# Kcnmb1, Calcium-activated potassium channel subunit beta-1, Mus musculus [Q8CAE3]

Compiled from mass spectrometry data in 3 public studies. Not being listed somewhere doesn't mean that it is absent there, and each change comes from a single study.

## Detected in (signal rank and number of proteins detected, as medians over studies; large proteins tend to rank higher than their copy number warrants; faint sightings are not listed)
• superior mesenteric artery — rank 1300 of 2400 (1 study)
• thoracic aorta — rank 3500 of 7900 (1 study)

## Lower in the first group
• whole aorta of Srf-floxed mice treated with tamoxifen; smooth muscle Srf knockout vs Cre-negative control: 1.8-fold (n=6)
• superior mesenteric artery of 14-week-old mice; smooth muscle-specific LRP1 knockout vs wild type: quantified only in wild type (n=4)